# TB16.3 Conserved protein TB16.3, Mycobacterium tuberculosis

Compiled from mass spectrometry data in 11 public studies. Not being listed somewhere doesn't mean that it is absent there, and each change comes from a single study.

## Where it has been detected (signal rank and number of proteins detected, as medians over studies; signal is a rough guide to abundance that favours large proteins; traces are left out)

cultured cells: rank 180 of 2100 (10 studies, middle half 110 to 290)

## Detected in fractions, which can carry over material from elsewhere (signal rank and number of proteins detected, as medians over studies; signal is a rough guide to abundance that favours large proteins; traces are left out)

cultured cells, culture medium: rank 27 of 780 (1 study)

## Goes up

acid stress pH 4.5 vs pH 6.5 [cell lysate of Mycobacterium tuberculosis clinical isolate S169 cultures]: 1.5-fold (n=3)

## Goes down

acid stress pH 4.5 vs pH 6.5 [culture filtrate of Mycobacterium tuberculosis clinical isolate S169 cultures]: 3.7-fold (n=3)